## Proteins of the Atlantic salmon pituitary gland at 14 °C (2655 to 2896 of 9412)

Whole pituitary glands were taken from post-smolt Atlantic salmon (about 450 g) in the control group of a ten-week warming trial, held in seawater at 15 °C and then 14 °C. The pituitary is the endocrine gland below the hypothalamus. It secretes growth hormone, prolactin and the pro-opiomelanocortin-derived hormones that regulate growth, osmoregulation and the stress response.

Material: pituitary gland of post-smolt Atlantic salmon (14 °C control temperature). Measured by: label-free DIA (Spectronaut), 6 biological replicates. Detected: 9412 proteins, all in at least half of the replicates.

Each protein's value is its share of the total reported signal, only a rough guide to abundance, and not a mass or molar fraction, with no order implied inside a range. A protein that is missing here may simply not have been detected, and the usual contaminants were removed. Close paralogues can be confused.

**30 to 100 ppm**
4F2, 4F2 cell-surface antigen heavy chain
abhd10, Mycophenolic acid acyl-glucuronide esterase, mitochondrial
acadl, Long-chain specific acyl-CoA dehydrogenase, mitochondrial
addb, Beta-adducin isoform X1
ahcyl2, Adenosylhomocysteinase
akt2, non-specific serine/threonine protein kinase
bco2b, Beta-carotene oxygenase 2b
bysl, Bystin
cbwd3, COBW domain-containing protein 3 isoform X1
cdipt, CDP-diacylglycerol--inositol 3-phosphatidyltransferase
cecr1, adenosine deaminase
CI078, C9orf78
CNN1, Calponin
cog3, Conserved oligomeric Golgi complex subunit 3
crat, Carnitine O-acetyltransferase
crj1a, Crystallin J1A isoform X1
cssa25h2orf47, M-AAA protease-interacting protein 1, mitochondrial
CTBL1, Beta-catenin-like protein 1
ctsw, Cathepsin W isoform X2
dao, D-amino-acid oxidase isoform X1
DEOC, deoxyribose-phosphate aldolase
dffa, DNAation factor subunit alpha isoform X1
dpy19l3, Probable C-mannosyltransferase DPY19L3 isoform X1
dut, Deoxyuridine 5'-triphosphate nucleotidohydrolase
eif2b1, Translation initiation factor eIF-2B subunit alpha
eif5b, Eukaryotic translation initiation factor 5B
ergic1, Endoplasmic reticulum-Golgi intermediate compartment protein
ERH, Enhancer of rudimentary homolog
FABPH, Fatty acid-binding protein, heart
fam98b, Protein FAM98B
FGF1, Multifunctional fusion protein
G3BP2, Ras GTPase-activating protein-binding protein 1
grin2b, Glutamate receptor
grwd1, Glutamate-rich WD repeat-containing protein 1
HABP4, Intracellular hyaluronan-binding protein 4
hdac10, Histone deacetylase 10 isoform X1
hsdl1, Inactive hydroxysteroid dehydrogenase-like protein 1
ilf3, Interleukin enhancer-binding factor 3 homolog isoform X2
ITM2A, Integral membrane protein 2
K1143, K1143 protein
KDEL2, KDEL motif-containing protein 2
kiaa1468, LisH domain and HEAT repeat-containing protein KIAA1468 homolog isoform X1
kif1a, Kinesin-like protein KIF1A isoform X1
LIMS1, LIM domain-containing protein
LIPO, Lipocalin
LOC100196669, S100 calcium binding protein V2-like
LOC100380782, Acyl-coenzyme A oxidase
LOC106560266, Sec1 family domain-containing protein 2-like
LOC106560919, Protein NDRG4-like isoform X1
LOC106561176, Retinol dehydrogenase 12-like
LOC106561827, Golgi phosphoprotein 3-like
LOC106562065, Embryonic polyadenylate-binding protein 2-B-like isoform X1
LOC106562157, IST1 homolog
LOC106562317, Caprin-1-like isoform X1
LOC106562380, HEAT repeat-containing protein 3-like
LOC106562489, Unconventional myosin-Va-like
LOC106562517, Tumor suppressor p53-binding protein 1-like isoform X1
LOC106563186, RNA-binding protein EWS-like isoform X1
LOC106563438, WD repeat-containing protein 44
LOC106563477, Adenylosuccinate synthetase
LOC106564680, Uncharacterized protein C16orf45 homolog isoform X1
LOC106565113, Retinoblastoma-binding protein 5 isoform X1
LOC106565215, phosphatidate phosphatase
LOC106565222, Serine/threonine-protein phosphatase 2A 55 kDa regulatory subunit B
LOC106565436, SAP domain-containing ribonucleoprotein-like isoform X2
LOC106565561, Protein transport protein Sec61 subunit alpha isoform B
LOC106565729, Neural cell adhesion molecule L1-like protein isoform X1
LOC106565836, Succinate--CoA ligase
LOC106566233, Calcium-transporting ATPase
LOC106566299, ER membrane protein complex subunit 1
LOC106566339, Laminin subunit alpha-5-like
LOC106566956, Ribosomal RNA-processing protein 4
LOC106566970, Eukaryotic translation initiation factor 4B-like isoform X1
LOC106567149, 78 kDa glucose-regulated protein
LOC106567295, Protein kinase C and casein kinase substrate in neurons protein 1-like
LOC106567578, Adapter molecule crk-like
LOC106567968, aminoacyl-tRNA hydrolase
LOC106568007, Drebrin-like isoform X1
LOC106568363, Short-chain specific acyl-CoA dehydrogenase, mitochondrial-like
LOC106568500, Synaptobrevin homolog YKT6-like
LOC106568716, Microtubule-associated protein 1B-like
LOC106568905, Glycogen debranching enzyme
LOC106568946, Ras-related protein Rab-3
LOC106569199, Glutamine synthetase
LOC106569429, AP-1 complex subunit gamma
LOC106569692, Myomegalin-like
LOC106569807, non-specific serine/threonine protein kinase
LOC106569905, Ubiquitin carboxyl-terminal hydrolase
LOC106570207, Protein rapunzel
LOC106570300, Septin
LOC106570323, ATP-binding cassette sub-family F member 1-like
LOC106570936, Golgi phosphoprotein 3-like
LOC106571155, Prolyl endopeptidase
LOC106571388, Golgi-associated PDZ and coiled-coil motif-containing protein-like isoform X1
LOC106571450, Epoxide hydrolase
LOC106571666, Gephyrin isoform X1
LOC106572064, Protein 4.1-like isoform X1
LOC106572070, GRIP1-associated protein 1-like isoform X1
LOC106572123, WD repeat-containing protein 7-like
LOC106572892, Emerin-like
LOC106573054, Collagen alpha-1(XIV) chain-like
LOC106573398, Complement C4-B
LOC106573423, DnaJ homolog subfamily A member 2-like
LOC106574268, Neuroligin-4, X-linked-like isoform X1
LOC106574278, Septin
LOC106574428, Uncharacterized protein isoform X1
LOC106574731, Protein SON-like isoform X1
LOC106575572, Sodium/potassium-transporting ATPase subunit alpha
LOC106576169, Lipase maturation factor
LOC106576820, Sphingosine-1-phosphate lyase 1-like
LOC106577354, Serine/threonine-protein phosphatase 2A 55 kDa regulatory subunit B
LOC106577487, RNA helicase
LOC106577794, Apoptotic chromatin condensation inducer in the nucleus-like isoform X1
LOC106578658, Leucine zipper transcription factor-like protein 1
LOC106578928, Protein transport protein Sec24C-like isoform X1
LOC106579417, t-SNARE domain-containing protein 1-like
LOC106579452, SH3 domain-containing kinase-binding protein 1-like isoform X1
LOC106579649, Band 4.1-like protein 3 isoform X1
LOC106579727, Valine--tRNA ligase
LOC106580376, Phosphatidylinositol transfer protein beta isoform isoform X1
LOC106580423, Clathrin heavy chain
LOC106580786, Unconventional myosin-Ic-like isoform X2
LOC106580803, Protein PXR1-like
LOC106581047, Lissencephaly-1 homolog
LOC106581278, Serpin H1-like
LOC106581536, 1,4-alpha-glucan-branching enzyme-like
LOC106581675, Collagen alpha-1(XVIII) chain-like isoform X2
LOC106582148, Cystathionine beta-synthase
LOC106582260, DnaJ homolog subfamily C member 10
LOC106582271, Pre-mRNA-splicing factor CWC22 homolog
LOC106582340, Neuroglobin-like
LOC106582842, Protein argonaute-3
LOC106583613, Plectin-like isoform X1
LOC106583906, Serine/arginine repetitive matrix protein 2-like isoform X1
LOC106583918, Ras-related protein R-Ras-like
LOC106584400, UBX domain-containing protein 6-like
LOC106584988, Squamous cell carcinoma antigen recognized by T-cells 3-like isoform X1
LOC106585073, Fumarylacetoacetate hydrolase domain-containing protein 2-like isoform X1
LOC106585420, Mitochondrial-processing peptidase subunit alpha-like
LOC106585601, AP2-associated protein kinase 1-like isoform X1
LOC106586125, Double-stranded RNA-specific editase 1-like isoform X1
LOC106586892, Syntaxin-binding protein 5-like isoform X2
LOC106587081, Ryanodine receptor 3-like isoform X1
LOC106587119, Rho GTPase-activating protein 1-like
LOC106587557, threonine--tRNA ligase
LOC106587952, Proteasome subunit beta
LOC106587985, NAD(P)H dehydrogenase [quinone] 1-like
LOC106588366, Ectonucleotide pyrophosphatase/phosphodiesterase family member 2-like
LOC106588450, CCR4-NOT transcription complex subunit 3-like isoform X1
LOC106589391, Xaa-Pro aminopeptidase 1-like
LOC106589825, hexokinase
LOC106589909, Ribosome-binding protein 1-like isoform X1
LOC106590358, Dynein heavy chain 5, axonemal-like
LOC106590866, Protein CutA homolog
LOC106591659, NADH dehydrogenase [ubiquinone] 1 beta subcomplex subunit 7
LOC106592944, Beta-2-microglobulin
LOC106593566, Tripartite motif-containing protein 16-like
LOC106593672, Programmed cell death 6-interacting protein-like
LOC106594438, MAGUK p55 subfamily member 6-like
LOC106594603, Protein FAM111A-like
LOC106595628, serine/threonine-protein phosphatase 6 regulatory ankyrin repeat subunit A-like
LOC106596229, Proteasome-associated protein ECM29 homolog
LOC106597319, Serine/threonine-protein kinase PRP4 homolog
LOC106598901, 15 kDa selenoprotein-like
LOC106599719, Desmoplakin-like
LOC106599847, Cyclin-dependent-like kinase 5
LOC106600571, WD repeat-containing protein 47-like
LOC106600930, Calmodulin-regulated spectrin-associated protein 3-like isoform X1
LOC106601504, Dual specificity mitogen-activated protein kinase kinase 4-like isoform X1
LOC106602437, Oocyte zinc finger protein XlCOF29-like
LOC106602980, Complement C2
LOC106603469, BTB/POZ domain-containing protein KCTD7
LOC106603518, Clathrin heavy chain
LOC106603544, dolichyl-diphosphooligosaccharide--protein glycotransferase
LOC106603767, enoyl-CoA hydratase
LOC106604193, Ras GTPase-activating protein-binding protein 1-like
LOC106604201, Vesicular integral-membrane protein VIP36-like isoform X1
LOC106604359, Bifunctional epoxide hydrolase 2-like
LOC106604950, Stress-70 protein, mitochondrial
LOC106605401, Valine--tRNA ligase
LOC106605545, Xylose isomerase
LOC106605648, Collagen triple helix repeat-containing protein 1-like isoform X1
LOC106606272, Oxidoreductase GLYR1 isoform X2
LOC106606355, Dual specificity mitogen-activated protein kinase kinase 6-like
LOC106606976, Ras-related protein Rab-37-like isoform X1
LOC106607427, Procollagen galactosyltransferase 1-like
LOC106607850, CAD protein
LOC106608576, Ankyrin-2-like isoform X1
LOC106608586, Metastasis-associated protein MTA2-like isoform X1
LOC106608596, Ubiquitin thioesterase
LOC106608917, Calcium-transporting ATPase
LOC106609700, Ras-related protein Rab-8B
LOC106609959, peptidylprolyl isomerase
LOC106609967, Ribosomal protein S6 kinase
LOC106610271, Fatty acid synthase
LOC106611263, Gephyrin-like isoform X1
LOC106611642, ATP-binding cassette sub-family A member 1-like
LOC106612287, Neurofilament light polypeptide-like
LOC106612653, Rap1 GTPase-activating protein 2-like isoform X1
LOC106612869, Arfaptin-2-like isoform X1
LOC106612990, High mobility group nucleosome-binding domain-containing protein 3-like isoform X1
LOC106613368, Alpha-soluble NSF attachment protein
LSM2, U6 snRNA-associated Sm-like protein LSm2
map2k1, Dual specificity mitogen-activated protein kinase kinase 1
MDHC, Malate dehydrogenase
MKK6, mitogen-activated protein kinase kinase
ncbp2, Nuclear cap-binding protein subunit 2
NDUS5, NADH dehydrogenase [ubiquinone] iron-sulfur protein 5
nefl, Neurofilament light polypeptide isoform X1
nkiras1, NF-kappa-B inhibitor-interacting Ras-like protein 1
PCBP2, Poly(RC)-binding protein 2
PCNP, PEST proteolytic signal-containing nuclear protein
pepe, Alpha-aspartyl dipeptidase isoform X1
PGP, Phosphoglycolate phosphatase
plcxd3, PI-PLC X domain-containing protein 3
PM14, Pre-mRNA branch site protein p14
PNGF, Peptide-N4-N-acetyl-beta-D- glucosaminylasparagine amidase F precursor
PP2AA, Serine/threonine-protein phosphatase
PPGB, Carboxypeptidase
PRP4, U4/U6 small nuclear ribonucleoprotein Prp4
prrc1, Protein PRRC1
prune, Protein prune homolog isoform X1
rbm25, RNA-binding protein 25 isoform X1
rtf1, RNA polymerase-associated protein RTF1 homolog isoform X1
SAE1, SUMO-activating enzyme subunit 1
SCLY, Selenocysteine lyase
SCPDH, Probable saccharopine dehydrogenase
sh3glb2, Endophilin-B2 isoform X1
sncg, Gamma-synuclein
SNRPA, U1 small nuclear ribonucleoprotein A
spata20, Spermatogenesis-associated protein 20
SRP09, Signal recognition particle 9 kDa protein
SRP54, Signal recognition particle 54 kDa protein
srsf7, Serine/arginine-rich splicing factor 7 isoform X1
thrap3, Thyroid hormone receptor-associated protein 3 isoform X1
TMM93, ER membrane protein complex subunit 6
TOM40, Mitochondrial import receptor subunit TOM40 homolog
tpgs1, Tubulin polyglutamylase complex subunit 1
ttc38, Tetratricopeptide repeat protein 38
usp11, ubiquitinyl hydrolase 1
WDR68, DDB1- and CUL4-associated factor 7-like
zcchc17, Nucleolar protein of 40 kDa